Cecal metabolome of gnotobiotic mice colonized by toxin-deficient Clostridioides difficile R20291 versus uninfected mice

Gnotobiotic Swiss Webster mice with a defined community of Bacteroides thetaiotaomicron, Clostridium sporogenes and Escherichia coli were infected for five days with a C. difficile R20291 mutant, or left uninfected. The mutant lacks toxins TcdA, TcdB and CDT. It colonizes the gut without causing toxin-driven inflammation, so this comparison isolates the metabolic effect of the pathogen's presence.

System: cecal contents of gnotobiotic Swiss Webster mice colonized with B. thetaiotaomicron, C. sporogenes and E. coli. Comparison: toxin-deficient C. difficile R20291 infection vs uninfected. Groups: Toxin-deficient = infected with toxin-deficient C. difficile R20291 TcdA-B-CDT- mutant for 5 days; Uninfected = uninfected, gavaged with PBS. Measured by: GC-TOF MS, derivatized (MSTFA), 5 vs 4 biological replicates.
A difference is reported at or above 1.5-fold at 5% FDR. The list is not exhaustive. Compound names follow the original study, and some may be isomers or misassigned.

Of 217 compounds tested, 7 were higher and 12 lower in “Toxin-deficient” than in “Uninfected”.

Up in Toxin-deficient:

| Compound | Fold | q |
| --- | --- | --- |
| Indole-3-acetic acid | 11x | 8e-06 |
| 4-Hydroxyphenylacetic acid | 5.7x | 0.002 |
| Phenylacetic acid | 4x | 0.008 |
| 4-Hydroxybutyric acid | 3.5x | 6e-05 |
| 3-Aminoglutaric acid | 2.8x | 0.0005 |
| 2,6-Diaminopimelic acid | 1.9x | 0.03 |
| Xylose | 1.7x | 0.008 |

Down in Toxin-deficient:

| Metabolite | Fold | q |
| --- | --- | --- |
| Arabitol | 73x | 4e-08 |
| Lyxitol | 56x | 0.0002 |
| Xylitol | 27x | 5e-05 |
| Levoglucosan | 19x | 4e-06 |
| Pentitol | 6.8x | 8e-05 |
| Hydrocinnamic acid | 4.3x | 0.0003 |
| Glycerol 2-phosphate | 4.3x | 7e-05 |
| Succinic acid | 3.8x | 0.008 |
| 3-(4-Hydroxyphenyl)propionic acid | 3.6x | 0.0008 |
| N-Acetylmannosamine | 2.3x | 0.002 |
| Mucic acid | 1.9x | 0.03 |
| Ribonic acid | 1.7x | 0.005 |

Arabitol, lyxitol and xylitol fall sharply, suggesting that C. difficile or the altered community consumes these sugar alcohols. Aromatic fermentation products shift: indole-3-acetic, phenylacetic and 4-hydroxyphenylacetic acids rise, while the reductive products hydrocinnamic acid and 3-(4-hydroxyphenyl)propionic acid fall. The fall in sugar alcohols is also seen with the toxigenic parent strain, but the fall in these reductive aromatic products is not.